== Rattus norvegicus Cox5b (Cytochrome c oxidase subunit 5B, mitochondrial) ==

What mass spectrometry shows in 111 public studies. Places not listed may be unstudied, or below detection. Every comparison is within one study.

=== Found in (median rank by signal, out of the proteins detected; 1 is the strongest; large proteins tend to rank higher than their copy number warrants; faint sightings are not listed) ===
glomerulus: rank 16 of 6200 (1 study)
kidney tubules: rank 19 of 5900 (1 study)
atrial cardiomyocytes: rank 24 of 4400 (1 study)
cerebral cortex: rank 52 of 3900 (1 study)
kidney: rank 57 of 4000 (6 studies, 26 to 200)
cerebellar white matter: rank 81 of 4900 (1 study)
submandibular gland: rank 80 of 4700 (1 study)
muscle: rank 49 of 1400 (1 study)
spermatocytes: rank 100 of 4300 (1 study)
right ventricle: rank 86 of 3200 (2 studies, 68 to 100)
bone marrow mesenchymal stromal cells: rank 140 of 7300 (1 study)
skeletal muscle: rank 88 of 2600 (2 studies, 54 to 120)
left ventricle: rank 140 of 5400 (1 study)
heart: rank 85 of 2100 (14 studies, middle half 36 to 130)
brain: rank 110 of 3100 (8 studies, middle half 85 to 200)
cerebellum molecular layer: rank 140 of 5100 (1 study)
spermatids: rank 140 of 4200 (1 study)
heart left ventricle: rank 140 of 3300 (5 studies, 48 to 410)
primary hepatocytes: rank 110 of 2200 (1 study)
testis: rank 150 of 3000 (4 studies, 84 to 150)
trigeminal ganglion: rank 180 of 4800 (1 study)
heart ventricle: rank 140 of 2100 (1 study)
spinal cord: rank 240 of 5500 (4 studies, 170 to 570)
nucleus accumbens: rank 270 of 5900 (2 studies, 210 to 320)
right atrium: rank 290 of 5700 (1 study)
Sertoli cells: rank 260 of 4400 (1 study)
prostate: rank 240 of 3900 (1 study)
cardiomyocytes: rank 260 of 3500 (4 studies, 63 to 630)
left atrium: rank 350 of 5600 (1 study)
neocortex: rank 270 of 3300 (1 study)
hippocampus: rank 300 of 4000 (11 studies, middle half 190 to 510)
spinal dorsal horn: rank 200 of 1700 (1 study)
tibialis anterior muscle: rank 120 of 640 (1 study)
spleen: rank 280 of 2600 (1 study)
liver: rank 310 of 3300 (13 studies, middle half 150 to 460)
biotube graft: rank 240 of 1600 (1 study)
blood: rank 250 of 1400 (1 study)
lung: rank 510 of 5100 (3 studies, 480 to 530)
medial amygdala: rank 500 of 4500 (1 study)
medial prefrontal cortex: rank 540 of 4500 (1 study)
colon: rank 350 of 1800 (1 study)
ependymal cells: rank 340 of 1100 (1 study)
oligodendrocyte precursor cells: rank 600 of 3400 (1 study)
frontal cortex: rank 810 of 5800 (2 studies, 280 to 1300)
visual cortex: rank 480 of 1900 (1 study)
INS-1 832/13 cells: rank 630 of 3200 (1 study)
INS-1E cells: rank 890 of 6300 (2 studies, 840 to 940)
cortical neurons: rank 670 of 3300 (2 studies, 650 to 690)
lateral septum: rank 780 of 3800 (1 study)
cardiac fibroblasts: rank 870 of 2800 (1 study)
astrocytes: rank 1200 of 3700 (1 study)
neurointermediate lobe of pituitary: rank 1800 of 7400 (2 studies, 1500 to 2100)
RCS cells: rank 1200 of 3400 (1 study)
cochlea: rank 1100 of 2000 (1 study)
PC12 cells: rank 1500 of 3700 (2 studies, 230 to 2700)
cardiomyocyte-neuron co-culture: rank 1300 of 2500 (1 study)
thymus: rank 1700 of 3800 (1 study)
ovary: rank 1400 of 2400 (1 study)
INS-1 cells: rank 2500 of 5000 (1 study)
R28 cells: rank 2400 of 4200 (1 study)
NR8383 cells: rank 3400 of 6000 (1 study)

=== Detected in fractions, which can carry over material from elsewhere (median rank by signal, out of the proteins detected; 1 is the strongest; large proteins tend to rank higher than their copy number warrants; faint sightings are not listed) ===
right ventricle, mitochondria: rank 8 of 2500 (1 study)
spermatids, manchette: rank 39 of 1700 (1 study)
INS-1E cells, nucleus: rank 110 of 9300 (1 study)
hippocampus, synaptosomes: rank 94 of 2100 (1 study)
heart, mitochondria: rank 60 of 790 (1 study)
kidney, mitochondria: rank 89 of 810 (1 study)
liver, microsomes: rank 260 of 5400 (1 study)
striatum, membranes: rank 180 of 2400 (1 study)
L6 myoblasts, membranes: rank 330 of 6200 (1 study)
prefrontal cortex, synaptosomes: rank 210 of 1800 (1 study)
hippocampus, synaptoneurosomes: rank 400 of 3800 (1 study)
frontal cortex, synaptosomes: rank 1300 of 6700 (1 study)
INS-1E cells, membranes: rank 2100 of 9300 (1 study)

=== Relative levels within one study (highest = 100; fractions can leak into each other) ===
right ventricle 100, left ventricle 84, right atrium 22, left atrium 18
heart 100, skeletal muscle 51, kidney 27, brain 24, down to lung 3
kidney 100, skeletal muscle 75, testis 35, lung 11
kidney 100, brain 60, liver 54, testis 27
microvascular fragment spheroids 100, tumor cell spheroids 100, angiotumoroids 20
fractions of INS-1E cells: nucleus 100, whole 7, membranes 2, cytoplasm 1

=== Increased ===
liver of rats | ZSF1 obese HFpEF vs WKY control | 1.6-fold (n=5)
rat RCS chondrosarcoma cells | Torin1 vs untreated, wild type | 1.5-fold (n=4)

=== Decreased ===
angiotumoroids of primary rat breast tumor cells co-cultured with adipose-derived microvascular fragments in low-attachment culture vs spheroids of primary rat breast tumor cells grown in low-attachment culture | angiotumoroid (tumor cells plus microvascular fragments) vs tumor cell spheroid | 5-fold (n=4)
angiotumoroids of primary rat breast tumor cells co-cultured with adipose-derived microvascular fragments in low-attachment culture vs spheroids of rat adipose-derived microvascular fragments grown in low-attachment culture | angiotumoroid (tumor cells plus microvascular fragments) vs microvascular fragment spheroid | 4.7-fold (n=4)
heart tissue of rats | 15 days vs day of myocardial infarction, untreated | 1.5-fold (n=3)
membrane-enriched fraction of rat L6 myoblast cell line differentiated into myotubes | 7-day myotubes vs undifferentiated myoblasts | 2.9-fold (n=3)
rat alveolar macrophage NR8383 cells | iE-DAP with CDX vs iE-DAP alone | 1.7-fold (n=4)
rat RCS chondrosarcoma cells | Torin1 vs untreated, Fam134a/b/c triple knockout | 1.5-fold (n=4)

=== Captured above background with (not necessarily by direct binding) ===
anti-HA pull-downs from rat INS-1E cells | Tent5a wild-type pull-down vs uninduced control pull-down | quantified only in Tent5a WT (n=4)

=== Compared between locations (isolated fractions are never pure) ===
Rattus norvegicus | cardiac fibroblasts vs cardiomyocytes | 1.7-fold lower (n=3)
femoral bone tissue of rats | defect callus with scaffold vs contralateral bone, diabetic rats, 21 days | 1.6-fold higher (n=4)
Rattus norvegicus INS-1E cells | cytoplasm vs total lysate | 30-fold lower (n=3)
Rattus norvegicus INS-1E cells | membrane fraction vs total lysate | 3.8-fold lower (n=3)
Rattus norvegicus INS-1E cells | nucleus vs total lysate | 13-fold higher (n=3)
Rattus norvegicus | kidney vs lung | 9.4-fold higher (n=8, technical repeats)
Rattus norvegicus | kidney vs liver | 1.7-fold higher (n=3)
Rattus norvegicus | tubules vs glomeruli, after ex vivo perifusion | 1.9-fold higher (n=3)
heart tissue of rats | left atrium vs left ventricle | 4.7-fold lower (n=3)
Rattus norvegicus | lung vs kidney | 9.4-fold lower (n=4)
Rattus norvegicus | skeletal muscle vs liver, both fresh frozen | 6.8-fold higher (n=4)
heart tissue of rats | right atrium vs right ventricle | 4.4-fold lower (n=3)
Rattus norvegicus | testis vs kidney | 2.8-fold lower (n=4)
Rattus norvegicus | testis vs liver | 1.9-fold lower (n=3)